# TUBB3 – Tubulin beta chain in Sus scrofa

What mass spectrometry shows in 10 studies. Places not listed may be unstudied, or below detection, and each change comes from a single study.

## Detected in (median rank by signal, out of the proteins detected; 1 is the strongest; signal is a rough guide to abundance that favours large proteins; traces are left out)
* proximal colon [rank 30 of 3500 (1 study)]
* distal colon [rank 42 of 3200 (1 study)]
* stomach pylorus [rank 48 of 3000 (1 study)]
* cecum [rank 53 of 3500 (1 study)]
* cerebral cortex [rank 6 of 44 (1 study)]
* duodenum [rank 56 of 3500 (1 study)]
* jejunum [rank 62 of 3500 (1 study)]
* cerebral cortex [rank 88 of 4600 (1 study)]
* caudate nucleus [rank 96 of 5100 (1 study)]
* stomach fundus [rank 67 of 2400 (1 study)]
* ileum [rank 110 of 3300 (1 study)]
* pancreas [rank 920 of 6500 (2 studies, 24 to 1800)]
* pituitary gland [rank 1300 of 6400 (1 study)]
* right ventricle [rank 1800 of 5000 (1 study)]
* left atrium [rank 1900 of 5200 (1 study)]
* right atrium [rank 1900 of 5200 (1 study)]
* left ventricle [rank 2400 of 5000 (1 study)]
* heart left ventricle [rank 2400 of 3500 (1 study)]
* longissimus dorsi muscle [rank 3300 of 5100 (1 study)]
* pancreatic ductal organoids [rank 4700 of 8300 (1 study)]